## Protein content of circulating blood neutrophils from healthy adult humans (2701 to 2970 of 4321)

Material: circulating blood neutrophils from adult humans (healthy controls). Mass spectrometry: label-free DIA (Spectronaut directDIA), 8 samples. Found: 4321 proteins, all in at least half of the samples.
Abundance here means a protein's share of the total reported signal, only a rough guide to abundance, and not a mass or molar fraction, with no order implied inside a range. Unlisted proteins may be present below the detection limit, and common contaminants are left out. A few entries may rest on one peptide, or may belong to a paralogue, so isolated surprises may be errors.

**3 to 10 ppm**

| gene name | name |
| --- | --- |
| ABCA13 | ATP-binding cassette sub-family A member 13 |
| ABHD5 | 1-acylglycerol-3-phosphate O-acyltransferase ABHD5 |
| ADAP1 | Arf-GAP with dual PH domain-containing protein 1 |
| ALG1 | Chitobiosyldiphosphodolichol beta-mannosyltransferase |
| ATP5F1E/ATP5F1EP2 | ATP synthase F(1) complex subunit epsilon, mitochondrial |
| ATP6V0A2 | V-type proton ATPase 116 kDa subunit a 2 |
| B4GALT1 | Beta-1,4-galactosyltransferase 1 |
| BCAS2 | Pre-mRNA-splicing factor SPF27 |
| CAPN2 | Calpain-2 catalytic subunit |
| CD9 | CD9 antigen |
| CERS2 | Ceramide synthase 2 |
| CES1 | Liver carboxylesterase 1 |
| CIAO1 | Probable cytosolic iron-sulfur protein assembly protein CIAO1 |
| CIRBP | Cold-inducible RNA-binding protein |
| CLEC4E | C-type lectin domain family 4 member E |
| COMMD10 | COMM domain-containing protein 10 |
| COPS7B | COP9 signalosome complex subunit 7b |
| COX5B | Cytochrome c oxidase subunit 5B, mitochondrial |
| CPOX | Oxygen-dependent coproporphyrinogen-III oxidase, mitochondrial |
| CST7 | Cystatin-F |
| CSTF3 | Cleavage stimulation factor subunit 3 |
| CTBP2 | C-terminal-binding protein 2 |
| CTDSP1 | Carboxy-terminal domain RNA polymerase II polypeptide A small phosphatase 1 |
| DCK | Deoxycytidine kinase |
| DDX21 | Nucleolar RNA helicase 2 |
| DLGAP4 | Disks large-associated protein 4 |
| DNPH1 | 5-hydroxymethyl-dUMP N-hydrolase |
| DOK2 | Docking protein 2 |
| DTX3L | E3 ubiquitin-protein ligase DTX3L |
| DYNLT1 | Dynein light chain Tctex-type 1 |
| EFR3A | Protein EFR3 homolog A |
| EIF4B | Eukaryotic translation initiation factor 4B |
| EIF4G3 | Eukaryotic translation initiation factor 4 gamma 3 |
| EML3 | Echinoderm microtubule-associated protein-like 3 |
| ERMP1 | Endoplasmic reticulum metallopeptidase 1 |
| FBXO22 | F-box only protein 22 |
| FLI1 | Friend leukemia integration 1 transcription factor |
| FPGT | Fucose-1-phosphate guanylyltransferase |
| FXR2 | RNA-binding protein FXR2 |
| GALE | UDP-glucose 4-epimerase |
| GCDH | Glutaryl-CoA dehydrogenase, mitochondrial |
| GCHFR | GTP cyclohydrolase 1 feedback regulatory protein |
| GGPS1 | Geranylgeranyl pyrophosphate synthase |
| GLUL | Glutamine synthetase |
| GMDS | GDP-mannose 4,6 dehydratase |
| GTF2B | Transcription initiation factor IIB |
| HACD2 | Very-long-chain (3R)-3-hydroxyacyl-CoA dehydratase 2 |
| HIBADH | 3-hydroxyisobutyrate dehydrogenase, mitochondrial |
| HIBCH | 3-hydroxyisobutyryl-CoA hydrolase, mitochondrial |
| HPCAL1 | Hippocalcin-like protein 1 |
| HSP90AA2P | Heat shock protein HSP 90-alpha A2 |
| IDUA | Alpha-L-iduronidase |
| INHBA | Inhibin beta A chain |
| ISG15 | Ubiquitin-like protein ISG15 |
| ITGA6 | Integrin alpha-6 |
| IVNS1ABP | Influenza virus NS1A-binding protein |
| LAT2 | Linker for activation of T-cells family member 2 |
| LCMT1 | Leucine carboxyl methyltransferase 1 |
| LEMD2 | LEM domain-containing protein 2 |
| LIPE | Hormone-sensitive lipase |
| MAX | Protein max |
| MCCC1 | Methylcrotonoyl-CoA carboxylase subunit alpha, mitochondrial |
| METTL9 | Protein-L-histidine N-pros-methyltransferase |
| MPG | DNA-3-methyladenine glycosylase |
| MTPN | Myotrophin |
| MYG1 | MYG1 exonuclease |
| N4BP1 | NEDD4-binding protein 1 |
| NASP | Nuclear autoantigenic sperm protein |
| NBAS | NBAS subunit of NRZ tethering complex |
| NCBP3 | Nuclear cap-binding protein subunit 3 |
| NDUFA11 | NADH dehydrogenase [ubiquinone] 1 alpha subcomplex subunit 11 |
| NDUFB3 | NADH dehydrogenase [ubiquinone] 1 beta subcomplex subunit 3 |
| NECAP1 | Adaptin ear-binding coat-associated protein 1 |
| NFE2 | Transcription factor NF-E2 45 kDa subunit |
| NFYA | Nuclear transcription factor Y subunit alpha |
| NT5DC1 | 5'-nucleotidase domain-containing protein 1 |
| NUDCD2 | NudC domain-containing protein 2 |
| NUP35 | Nucleoporin NUP35 |
| NUP37 | Nucleoporin Nup37 |
| OSBPL1A | Oxysterol-binding protein-related protein 1 |
| PARP10 | Protein mono-ADP-ribosyltransferase PARP10 |
| PFKFB4 | 6-phosphofructo-2-kinase/fructose-2,6-bisphosphatase 4 |
| PIK3C3 | Phosphatidylinositol 3-kinase catalytic subunit type 3 |
| PLRG1 | Pleiotropic regulator 1 |
| PPBP | Platelet basic protein |
| PPIG | Peptidyl-prolyl cis-trans isomerase G |
| PPP1R9B | Neurabin-2 |
| PRMT1 | Protein arginine N-methyltransferase 1 |
| PRUNE2 | Protein prune homolog 2 |
| Q6ZSR9 | Uncharacterized protein FLJ45252 |
| RDH11 | Retinol dehydrogenase 11 |
| RFT1 | Man(5)GlcNAc(2)-PP-dolichol translocation protein RFT1 |
| RHOT2 | Mitochondrial Rho GTPase 2 |
| RNASEH2C | Ribonuclease H2 subunit C |
| RNF40 | E3 ubiquitin-protein ligase BRE1B |
| RTF1 | RNA polymerase-associated protein RTF1 homolog |
| SBF1 | Myotubularin-related protein 5 |
| SGTB | Small glutamine-rich tetratricopeptide repeat-containing protein beta |
| SIRT5 | NAD-dependent protein deacylase sirtuin-5, mitochondrial |
| SLC30A7 | Zinc transporter 7 |
| SLTM | SAFB-like transcription modulator |
| SMIM24 | Small integral membrane protein 24 |
| SMNDC1 | Survival of motor neuron-related-splicing factor 30 |
| SNTB1 | Beta-1-syntrophin |
| SNX17 | Sorting nexin-17 |
| SOWAHD | Ankyrin repeat domain-containing protein SOWAHD |
| SPART | Spartin |
| SPNS3 | Protein spinster homolog 3 |
| SPPL2A | Signal peptide peptidase-like 2A |
| STX12 | Syntaxin-12 |
| STX8 | Syntaxin-8 |
| TERF2IP | Telomeric repeat-binding factor 2-interacting protein 1 |
| THEM6 | Protein THEM6 |
| TRAPPC2L | Trafficking protein particle complex subunit 2-like protein |
| TRIOBP | TRIO and F-actin-binding protein |
| UBE2F | NEDD8-conjugating enzyme UBE2F |
| UMPS | Uridine 5'-monophosphate synthase |
| UNC93B1 | Protein unc-93 homolog B1 |
| WDR11 | WD repeat-containing protein 11 |
| WIPI1 | WD repeat domain phosphoinositide-interacting protein 1 |
| ZNF844 | Zinc finger protein 844 |

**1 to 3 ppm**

| gene | protein |
| --- | --- |
| AAAS | Aladin |
| AKT1 | RAC-alpha serine/threonine-protein kinase |
| APP | Amyloid-beta precursor protein |
| ATG5 | Autophagy protein 5 |
| B3GNT8 | UDP-GlcNAc:betaGal beta-1,3-N-acetylglucosaminyltransferase 8 |
| BABAM1 | BRISC and BRCA1-A complex member 1 |
| BRAF | Serine/threonine-protein kinase B-raf |
| BRD3 | Bromodomain-containing protein 3 |
| CARS2 | Probable cysteine--tRNA ligase, mitochondrial |
| CCNY | Cyclin-Y |
| CCZ1B/CCZ1 | Vacuolar fusion protein CCZ1 homolog B |
| CEACAM3 | Cell adhesion molecule CEACAM3 |
| CFAP20 | Cilia- and flagella-associated protein 20 |
| COPS8 | COP9 signalosome complex subunit 8 |
| CSTF1 | Cleavage stimulation factor subunit 1 |
| CTNNBL1 | Beta-catenin-like protein 1 |
| CXCL2 | C-X-C motif chemokine 2 |
| DAD1 | Dolichyl-diphosphooligosaccharide--protein glycosyltransferase subunit DAD1 |
| DAPK1 | Death-associated protein kinase 1 |
| DENND1C | DENN domain-containing protein 1C |
| DGUOK | Deoxyguanosine kinase, mitochondrial |
| DRAP1 | Dr1-associated corepressor |
| DRG2 | Developmentally-regulated GTP-binding protein 2 |
| EHBP1L1 | EH domain-binding protein 1-like protein 1 |
| EIF5B | Eukaryotic translation initiation factor 5B |
| ELF1 | ETS-related transcription factor Elf-1 |
| ELOVL1 | Very long chain fatty acid elongase 1 |
| EPPK1 | Epiplakin |
| FAF1 | FAS-associated factor 1 |
| FAM20B | Glycosaminoglycan xylosylkinase |
| FBP2 | Fructose-1,6-bisphosphatase isozyme 2 |
| FCHO1 | F-BAR domain only protein 1 |
| GATAD2A | Transcriptional repressor p66-alpha |
| GC | Vitamin D-binding protein |
| GGT3P/GGT1/GGT2P | Putative glutathione hydrolase 3 proenzyme |
| GOLPH3 | Golgi phosphoprotein 3 |
| GOLT1B | Vesicle transport protein GOT1B |
| GSK3B | Glycogen synthase kinase-3 beta |
| GSTM4 | Glutathione S-transferase Mu 4 |
| HDHD5 | Haloacid dehalogenase-like hydrolase domain-containing 5 |
| HSP90AB4P | Putative heat shock protein HSP 90-beta 4 |
| IFIT1 | Antiviral innate immune response effector IFIT1 |
| IFT25 | Intraflagellar transport protein 25 homolog |
| INPP4A | Inositol polyphosphate-4-phosphatase type I A |
| INTS5 | Integrator complex subunit 5 |
| IQSEC1 | IQ motif and SEC7 domain-containing protein 1 |
| ITPK1 | Inositol-tetrakisphosphate 1-kinase |
| KDM3B | Lysine-specific demethylase 3B |
| KGD4 | Alpha-ketoglutarate dehydrogenase component 4 |
| KPNA1 | Importin subunit alpha-5 |
| LAMTOR5 | Ragulator complex protein LAMTOR5 |
| LHPP | Phospholysine phosphohistidine inorganic pyrophosphate phosphatase |
| LILRA5 | Leukocyte immunoglobulin-like receptor subfamily A member 5 |
| LILRB1 | Leukocyte immunoglobulin-like receptor subfamily B member 1 |
| LMBRD1 | Lysosomal cobalamin transport escort protein LMBD1 |
| LRPAP1 | Alpha-2-macroglobulin receptor-associated protein |
| LRRK1 | Leucine-rich repeat serine/threonine-protein kinase 1 |
| LSM7 | U6 snRNA-associated Sm-like protein LSm7 |
| LUC7L3 | Luc7-like protein 3 |
| LYPLAL1 | Lysophospholipase-like protein 1 |
| MAN2B2 | Epididymis-specific alpha-mannosidase |
| MCMBP | Mini-chromosome maintenance complex-binding protein |
| MON2 | Protein MON2 homolog |
| MPC2 | Mitochondrial pyruvate carrier 2 |
| MZB1 | Marginal zone B- and B1-cell-specific protein |
| NCK2 | Cytoplasmic protein NCK2 |
| NDUFA12 | NADH dehydrogenase [ubiquinone] 1 alpha subcomplex subunit 12 |
| NDUFA6 | NADH dehydrogenase [ubiquinone] 1 alpha subcomplex subunit 6 |
| NDUFS4 | NADH dehydrogenase [ubiquinone] iron-sulfur protein 4, mitochondrial |
| NELFCD | Negative elongation factor C/D |
| NPL | N-acetylneuraminate lyase |
| NUP188 | Nucleoporin NUP188 |
| NUP43 | Nucleoporin Nup43 |
| OPLAH | 5-oxoprolinase |
| OSBPL9 | Oxysterol-binding protein-related protein 9 |
| PANK4 | 4'-phosphopantetheine phosphatase |
| PAPOLA | Poly(A) polymerase alpha |
| PARP9 | Protein mono-ADP-ribosyltransferase PARP9 |
| PBRM1 | Protein polybromo-1 |
| PDCD5 | Programmed cell death protein 5 |
| PDLIM1 | PDZ and LIM domain protein 1 |
| PGGT1B | Geranylgeranyl transferase type-1 subunit beta |
| PGM2L1 | Glucose 1,6-bisphosphate synthase |
| PHOSPHO1 | Phosphoethanolamine/phosphocholine phosphatase |
| PIGU | GPI-anchor transamidase component PIGU |
| PIN1 | Peptidyl-prolyl cis-trans isomerase NIMA-interacting 1 |
| PKLR | Pyruvate kinase PKLR |
| PLA2G4A | Cytosolic phospholipase A2 |
| PLBD2 | Putative phospholipase B-like 2 |
| PLGRKT | Plasminogen receptor (KT) |
| POGLUT3 | Protein O-glucosyltransferase 3 |
| POLR2G | DNA-directed RNA polymerase II subunit RPB7 |
| PPP2R5D | Serine/threonine-protein phosphatase 2A 56 kDa regulatory subunit delta isoform |
| PRP4K | Serine/threonine-protein kinase PRP4 homolog |
| PTGR1 | Prostaglandin reductase 1 |
| PTPN22 | Tyrosine-protein phosphatase non-receptor type 22 |
| PTPRA | Receptor-type tyrosine-protein phosphatase alpha |
| PYM1 | Partner of Y14 and mago |
| RAB29 | Ras-related protein Rab-7L1 |
| RABGGTA | Geranylgeranyl transferase type-2 subunit alpha |
| RASA1 | Ras GTPase-activating protein 1 |
| RBCK1 | RanBP-type and C3HC4-type zinc finger-containing protein 1 |
| RBM47 | RNA-binding protein 47 |
| REPS1 | RalBP1-associated Eps domain-containing protein 1 |
| RETREG2 | Reticulophagy regulator 2 |
| RIPK3 | Receptor-interacting serine/threonine-protein kinase 3 |
| RPL36A/RPL36AL | Large ribosomal subunit protein eL42 |
| SCARB2 | Lysosome membrane protein 2 |
| SCN7A | Sodium channel protein type 7 subunit alpha |
| SGPL1 | Sphingosine-1-phosphate lyase 1 |
| SHC1 | SHC-transforming protein 1 |
| SHPK | Sedoheptulokinase |
| SIRT2 | NAD-dependent protein deacetylase sirtuin-2 |
| SKIC2 | Superkiller complex protein 2 |
| SKIC3 | Superkiller complex protein 3 |
| SLC11A1 | Natural resistance-associated macrophage protein 1 |
| SLC2A5 | Solute carrier family 2, facilitated glucose transporter member 5 |
| SLC36A1 | Proton-coupled amino acid transporter 1 |
| SMPD4 | Sphingomyelin phosphodiesterase 4 |
| SNF8 | Vacuolar-sorting protein SNF8 |
| SP1 | Transcription factor Sp1 |
| SP110 | Sp110 nuclear body protein |
| SPTLC2 | Serine palmitoyltransferase 2 |
| SQSTM1 | Sequestosome-1 |
| STARD3NL | STARD3 N-terminal-like protein |
| STRN3 | Striatin-3 |
| SUMF2 | Inactive C-alpha-formylglycine-generating enzyme 2 |
| SUSD3 | Sushi domain-containing protein 3 |
| SYMPK | Symplekin |
| TBC1D10B | TBC1 domain family member 10B |
| TBC1D2 | TBC1 domain family member 2A |
| TBCC | Tubulin-specific chaperone C |
| TECPR2 | Tectonin beta-propeller repeat-containing protein 2 |
| TMEM164 | Transmembrane protein 164 |
| TMEM214 | Transmembrane protein 214 |
| TNFSF14 | Tumor necrosis factor ligand superfamily member 14 |
| TNIP2 | TNFAIP3-interacting protein 2 |
| TNNC2 | Troponin C, skeletal muscle |
| TOR2A | Torsin-2A |
| TRABD | TraB domain-containing protein |
| TRIR | Telomerase RNA component interacting RNase |
| TSPAN3 | Tetraspanin-3 |
| UBXN4 | UBX domain-containing protein 4 |
| UBXN7 | UBX domain-containing protein 7 |
| WDR26 | WD repeat-containing protein 26 |
| WDR77 | Methylosome protein WDR77 |
| ZDHHC18 | Palmitoyltransferase ZDHHC18 |
| ZFYVE16 | Zinc finger FYVE domain-containing protein 16 |
| ZNF185 | Zinc finger protein 185 |